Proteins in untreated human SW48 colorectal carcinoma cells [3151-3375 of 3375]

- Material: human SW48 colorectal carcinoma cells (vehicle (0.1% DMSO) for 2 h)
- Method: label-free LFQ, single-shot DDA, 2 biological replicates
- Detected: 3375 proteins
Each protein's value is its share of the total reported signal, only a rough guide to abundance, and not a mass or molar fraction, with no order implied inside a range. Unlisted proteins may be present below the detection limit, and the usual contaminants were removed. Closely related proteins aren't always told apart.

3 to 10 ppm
gene_name,accession,protein_name
AGRN,O00468,Agrin
AHCYL2,Q96HN2,Adenosylhomocysteinase 3
AJUBA,Q96IF1,LIM domain-containing protein ajuba
AKR7A3,O95154,Aldo-keto reductase family 7 member A3
ALDH1L1,O75891,Cytosolic 10-formyltetrahydrofolate dehydrogenase
ARMC10,Q8N2F6,Armadillo repeat-containing protein 10
ARMC8,Q8IUR7,Armadillo repeat-containing protein 8
ARRB2,P32121,Beta-arrestin-2
ATG16L1,Q676U5,Autophagy-related protein 16-1
ATG9A,Q7Z3C6,Autophagy-related protein 9A
ATL2,Q8NHH9,Atlastin-2
BAD,Q92934,Bcl2-associated agonist of cell death
BAZ1A,Q9NRL2,Bromodomain adjacent to zinc finger domain protein 1A
BIRC5,O15392,Baculoviral IAP repeat-containing protein 5
BORCS7,Q96B45,BLOC-1-related complex subunit 7
C11orf68,Q9H3H3,UPF0696 protein C11orf68
C2orf69,Q8N8R5,Mitochondrial protein C2orf69
C5orf24,Q7Z6I8,UPF0461 protein C5orf24
CALCOCO2,Q13137,Calcium-binding and coiled-coil domain-containing protein 2
CAMSAP3,Q9P1Y5,Calmodulin-regulated spectrin-associated protein 3
CCDC51,Q96ER9,Mitochondrial potassium channel
CCZ1/CCZ1B,P86791,Vacuolar fusion protein CCZ1 homolog
CDC45,O75419,Cell division control protein 45 homolog
CEBPG,P53567,CCAAT/enhancer-binding protein gamma
CEP43,O95684,Centrosomal protein 43
CERS2,Q96G23,Ceramide synthase 2
CHD1,O14646,Chromodomain-helicase-DNA-binding protein 1
CHEK1,O14757,Serine/threonine-protein kinase Chk1
CHUK,O15111,Inhibitor of nuclear factor kappa-B kinase subunit alpha
CLEC3B,P05452,Tetranectin
CNNM4,Q6P4Q7,Metal transporter CNNM4
COL17A1,Q9UMD9,Collagen alpha-1(XVII) chain
COL1A1,P02452,Collagen alpha-1(I) chain
COQ6,Q9Y2Z9,"Ubiquinone biosynthesis monooxygenase COQ6, mitochondrial"
CREG1,O75629,Protein CREG1
CTDSPL2,Q05D32,CTD small phosphatase-like protein 2
CYFIP2,Q96F07,Cytoplasmic FMR1-interacting protein 2
DCAF8,Q5TAQ9,DDB1- and CUL4-associated factor 8
DENND10/DENND10P1,Q8TCE6,DENN domain-containing protein 10
DIP2B,Q9P265,Disco-interacting protein 2 homolog B
EFL1,Q7Z2Z2,Elongation factor-like GTPase 1
EHD2,Q9NZN4,EH domain-containing protein 2
EHMT1,Q9H9B1,Histone-lysine N-methyltransferase EHMT1
ELP3,Q9H9T3,Elongator complex protein 3
EP400,Q96L91,E1A-binding protein p400
EZH2,Q15910,Histone-lysine N-methyltransferase EZH2
FANCD2,Q9BXW9,Fanconi anemia group D2 protein
FANCI,Q9NVI1,Fanconi anemia group I protein
FNBP1L,Q5T0N5,Formin-binding protein 1-like
GEMIN2,O14893,Gem-associated protein 2
GFM2,Q969S9,"Ribosome-releasing factor 2, mitochondrial"
GNL2,Q13823,Nucleolar GTP-binding protein 2
GOLGA1,Q92805,Golgin subfamily A member 1
GSTT1,P30711,Glutathione S-transferase theta-1
HABP4,Q5JVS0,Intracellular hyaluronan-binding protein 4
HEXIM2,Q96MH2,Protein HEXIM2
HOOK3,Q86VS8,Protein Hook homolog 3
IFI35,P80217,Interferon-induced 35 kDa protein
IRS1,P35568,Insulin receptor substrate 1
ISYNA1,Q9NPH2,Inositol-3-phosphate synthase 1
ITSN1,Q15811,Intersectin-1
KBTBD11,O94819,Kelch repeat and BTB domain-containing protein 11
KIF20A,O95235,Kinesin-like protein KIF20A
LCLAT1,Q6UWP7,Lysocardiolipin acyltransferase 1
LDLR,P01130,Low-density lipoprotein receptor
LRRC41,Q15345,Leucine-rich repeat-containing protein 41
MBD3,O95983,Methyl-CpG-binding domain protein 3
MBLAC2,Q68D91,Acyl-coenzyme A thioesterase MBLAC2
MEAK7,Q6P9B6,MTOR-associated protein MEAK7
MED17,Q9NVC6,Mediator of RNA polymerase II transcription subunit 17
MED20,Q9H944,Mediator of RNA polymerase II transcription subunit 20
MIS18A,Q9NYP9,Protein Mis18-alpha
MKRN2,Q9H000,E3 ubiquitin-protein ligase makorin-2
MMAB,Q96EY8,Corrinoid adenosyltransferase MMAB
MRPL51,Q4U2R6,Large ribosomal subunit protein mL51
MRPS12,O15235,Small ribosomal subunit protein uS12m
MRPS18A,Q9NVS2,Large ribosomal subunit protein mL66
MSTO1,Q9BUK6,Protein misato homolog 1
MTUS1,Q9ULD2,Microtubule-associated tumor suppressor 1
NAA20,P61599,N-alpha-acetyltransferase 20
NCOR1,O75376,Nuclear receptor corepressor 1
NECAP1,Q8NC96,Adaptin ear-binding coat-associated protein 1
NFKBIB,Q15653,NF-kappa-B inhibitor beta
NKIRAS2,Q9NYR9,NF-kappa-B inhibitor-interacting Ras-like protein 2
NOL3,O60936,Nucleolar protein 3
NOM1,Q5C9Z4,Nucleolar MIF4G domain-containing protein 1
NTSR1,P30989,Neurotensin receptor type 1
PARD6B,Q9BYG5,Partitioning defective 6 homolog beta
PATJ,Q8NI35,InaD-like protein
PINX1,Q96BK5,PIN2/TERF1-interacting telomerase inhibitor 1
PLEK2,Q9NYT0,Pleckstrin-2
POM121C,A8CG34,Nuclear envelope pore membrane protein POM 121C
PPIL2,Q13356,RING-type E3 ubiquitin-protein ligase PPIL2
PPOX,P50336,Protoporphyrinogen oxidase
PPP6R1,Q9UPN7,Serine/threonine-protein phosphatase 6 regulatory subunit 1
PRMT7,Q9NVM4,Protein arginine N-methyltransferase 7
PTPMT1,Q8WUK0,Phosphatidylglycerophosphatase and protein-tyrosine phosphatase 1
PTPN2,P17706,Tyrosine-protein phosphatase non-receptor type 2
PTPRA,P18433,Receptor-type tyrosine-protein phosphatase alpha
RAB11FIP5,Q9BXF6,Rab11 family-interacting protein 5
RAPH1,Q70E73,Ras-associated and pleckstrin homology domains-containing protein 1
RIPK1,Q13546,Receptor-interacting serine/threonine-protein kinase 1
RPTOR,Q8N122,Regulatory-associated protein of mTOR
RWDD4,Q6NW29,RWD domain-containing protein 4
SDE2,Q6IQ49,Splicing regulator SDE2
SLC30A7,Q8NEW0,Zinc transporter 7
SLC35A4,L0R6Q1,SLC35A4 upstream open reading frame protein
SMYD3,Q9H7B4,Histone-lysine N-methyltransferase SMYD3
SPATA20,Q8TB22,Spermatogenesis-associated protein 20
STAT5A/STAT5B,P42229,Signal transducer and activator of transcription 5A
STEEP1,Q9H5V9,STING ER exit protein
STK38,Q15208,Serine/threonine-protein kinase 38
TAF4,O00268,Transcription initiation factor TFIID subunit 4
TCF7L2,Q9NQB0,Transcription factor 7-like 2
TDO2,P48775,"Tryptophan 2,3-dioxygenase"
TLE5,Q08117,TLE family member 5
TMEM30A,Q9NV96,Cell cycle control protein 50A
TOM1L2,Q6ZVM7,TOM1-like protein 2
TOP2B,Q02880,DNA topoisomerase 2-beta
TOR1AIP2,Q8NFQ8,Torsin-1A-interacting protein 2
TPM1,P09493,Tropomyosin alpha-1 chain
TPRKB,Q9Y3C4,EKC/KEOPS complex subunit TPRKB
TRIP12,Q14669,E3 ubiquitin-protein ligase TRIP12
UBE2R2,Q712K3,Ubiquitin-conjugating enzyme E2 R2
UFSP2,Q9NUQ7,Ufm1-specific protease 2
UGGT1,Q9NYU2,UDP-glucose:glycoprotein glucosyltransferase 1
ULBP2/RAET1G/RAET1L,Q9BZM5,UL16-binding protein 2
ULBP3,Q9BZM4,UL16-binding protein 3
UNC119,Q13432,Protein unc-119 homolog A
VANGL1,Q8TAA9,Vang-like protein 1
VPS51,Q9UID3,Vacuolar protein sorting-associated protein 51 homolog
WDR45B,Q5MNZ6,WD repeat domain phosphoinositide-interacting protein 3
WNK1,Q9H4A3,Serine/threonine-protein kinase WNK1
YIPF3,Q9GZM5,Protein YIPF3
ZBTB8OS,Q8IWT0,Protein archease
ZFAND5,O76080,AN1-type zinc finger protein 5
ZNF24,P17028,Zinc finger protein 24

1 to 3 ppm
gene,accession,protein
ABHD5,Q8WTS1,1-acylglycerol-3-phosphate O-acyltransferase ABHD5
AKAP9,Q99996,A-kinase anchor protein 9
ANKS1A,Q92625,Ankyrin repeat and SAM domain-containing protein 1A
APC,P25054,Adenomatous polyposis coli protein
APPL2,Q8NEU8,DCC-interacting protein 13-beta
ARHGAP32,A7KAX9,Rho GTPase-activating protein 32
ATG13,O75143,Autophagy-related protein 13
ATP6V0A2,Q9Y487,V-type proton ATPase 116 kDa subunit a 2
BABAM2,Q9NXR7,BRISC and BRCA1-A complex member 2
BCL9L,Q86UU0,B-cell CLL/lymphoma 9-like protein
BCR,P11274,Breakpoint cluster region protein
BPTF,Q12830,Nucleosome-remodeling factor subunit BPTF
BRF1,Q92994,Transcription factor IIIB 90 kDa subunit
BRI3BP,Q8WY22,BRI3-binding protein
CARD19,Q96LW7,Caspase recruitment domain-containing protein 19
CARNMT1,Q8N4J0,Carnosine N-methyltransferase
CHMP4C,Q96CF2,Charged multivesicular body protein 4c
CLK1/CLK4,P49759,Dual specificity protein kinase CLK1
CMAS,Q8NFW8,N-acylneuraminate cytidylyltransferase
CNOT8,Q9UFF9,CCR4-NOT transcription complex subunit 8
CRIPT,Q9P021,Cysteine-rich PDZ-binding protein
CTPS2,Q9NRF8,CTP synthase 2
DDX55,Q8NHQ9,ATP-dependent RNA helicase DDX55
DHRS7B,Q6IAN0,Dehydrogenase/reductase SDR family member 7B
DICER1,Q9UPY3,Endoribonuclease Dicer
ELMOD2,Q8IZ81,ELMO domain-containing protein 2
ESS2,Q96DF8,Splicing factor ESS-2 homolog
ETFDH,Q16134,"Electron transfer flavoprotein-ubiquinone oxidoreductase, mitochondrial"
FADD,Q13158,FAS-associated death domain protein
FLVCR1,Q9Y5Y0,Choline/ethanolamine transporter FLVCR1
GMIP,Q9P107,GEM-interacting protein
GMPR,P36959,GMP reductase 1
GPR39,O43194,G-protein coupled receptor 39
GPRIN1,Q7Z2K8,G protein-regulated inducer of neurite outgrowth 1
INAVA,Q3KP66,Innate immunity activator protein
LEMD2,Q8NC56,LEM domain-containing protein 2
MAGED2,Q9UNF1,Melanoma-associated antigen D2
MED10,Q9BTT4,Mediator of RNA polymerase II transcription subunit 10
MED28,Q9H204,Mediator of RNA polymerase II transcription subunit 28
METTL14,Q9HCE5,N(6)-adenosine-methyltransferase non-catalytic subunit METTL14
MFN1,Q8IWA4,Mitofusin-1
MKLN1,Q9UL63,Muskelin
MOCS2,O96007,Molybdopterin synthase catalytic subunit
MTIF2,P46199,"Translation initiation factor IF-2, mitochondrial"
MTMR6,Q9Y217,"Phosphatidylinositol-3,5-bisphosphate 3-phosphatase MTMR6"
MYO19,Q96H55,Unconventional myosin-XIX
NCAPD3,P42695,Condensin-2 complex subunit D3
NF1,P21359,Neurofibromin
NOTUM,Q6P988,Palmitoleoyl-protein carboxylesterase NOTUM
OSBPL10,Q9BXB5,Oxysterol-binding protein-related protein 10
PARD3,Q8TEW0,Partitioning defective 3 homolog
PHC3,Q8NDX5,Polyhomeotic-like protein 3
PHKA1,P46020,"Phosphorylase b kinase regulatory subunit alpha, skeletal muscle isoform"
PI4KB,Q9UBF8,Phosphatidylinositol 4-kinase beta
PPP6R2,O75170,Serine/threonine-protein phosphatase 6 regulatory subunit 2
PRAG1,Q86YV5,Inactive tyrosine-protein kinase PRAG1
PSMG4,Q5JS54,Proteasome assembly chaperone 4
RBM12B,Q8IXT5,RNA-binding protein 12B
RETSAT,Q6NUM9,"All-trans-retinol 13,14-reductase"
ROCK1,Q13464,Rho-associated protein kinase 1
RPP38,P78345,Ribonuclease P protein subunit p38
SCFD2,Q8WU76,Sec1 family domain-containing protein 2
SEPTIN5,Q99719,Septin-5
SLC39A7,Q92504,Zinc transporter SLC39A7
SP3,Q02447,Transcription factor Sp3
SPEN,Q96T58,Msx2-interacting protein
SRR,Q9GZT4,Serine racemase
SSNA1,O43805,Microtubule nucleation factor SSNA1
STAG1,Q8WVM7,Cohesin subunit SA-1
STK10,O94804,Serine/threonine-protein kinase 10
STX8,Q9UNK0,Syntaxin-8
SUGP1,Q8IWZ8,SURP and G-patch domain-containing protein 1
TAF9,Q16594,Transcription initiation factor TFIID subunit 9
TBC1D22A,Q8WUA7,TBC1 domain family member 22A
TENT4B,Q8NDF8,Terminal nucleotidyltransferase 4B
TFAP4,Q01664,Transcription factor AP-4
TMLHE,Q9NVH6,"Trimethyllysine dioxygenase, mitochondrial"
TRAF3IP2,O43734,E3 ubiquitin ligase TRAF3IP2
TRIM65,Q6PJ69,E3 ubiquitin-protein ligase TRIM65
UBXN6,Q9BZV1,UBX domain-containing protein 6
USP24,Q9UPU5,Ubiquitin carboxyl-terminal hydrolase 24
VPS18,Q9P253,Vacuolar protein sorting-associated protein 18 homolog
WDR91,A4D1P6,WD repeat-containing protein 91
ZC3H13,Q5T200,Zinc finger CCCH domain-containing protein 13

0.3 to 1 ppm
gene_name,protein_id,description
PSMC3IP,Q9P2W1,Homologous-pairing protein 2 homolog
TTL,Q8NG68,Tubulin--tyrosine ligase
WDR89,Q96FK6,WD repeat-containing protein 89
ZDHHC3,Q9NYG2,Palmitoyltransferase ZDHHC3